Staphylococcus aureus SAUSA300_2485 – Methylated-DNA--protein-cysteine methyltransferase

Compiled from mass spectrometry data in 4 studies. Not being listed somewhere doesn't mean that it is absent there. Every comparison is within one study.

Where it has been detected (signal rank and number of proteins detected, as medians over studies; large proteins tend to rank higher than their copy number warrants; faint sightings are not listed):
* cultured cells  #900 of 1600 (2 studies, 780 to 1000)

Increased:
* 6 h vs 3 h of growth, in cells of Staphylococcus aureus USA300 LAC grown in TSB: 2.4-fold (n=4)
* 16 h vs 3 h of growth, in cells of Staphylococcus aureus USA300 LAC grown in TSB: 3.5-fold (n=4)
* 16 h vs 3 h of growth, in secreted proteins from Staphylococcus aureus USA300 LAC cultures grown in TSB: 3.6-fold (n=4)
* growth in milk vs growth on bovine serum, in Staphylococcus aureus JE2 (MRSA) cultures grown on agar: 3.2-fold (n=5)

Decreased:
* 500 µM 2,2-dipyridyl (6 h) vs untreated, in Staphylococcus aureus USA300 LAC wild-type cells grown in TSB: quantified only in untreated (n=3)
* 6 µM L15 (5 h) vs DMSO, in Staphylococcus aureus USA300 Lac (JE2) cells: 1.5-fold (n=4)
* growth on bovine serum vs growth on BHI, in Staphylococcus aureus JE2 (MRSA) cultures grown on agar: 4.7-fold (n=5)
* growth in milk vs growth on BHI, in Staphylococcus aureus JE2 (MRSA) cultures grown on agar: 1.6-fold (n=5)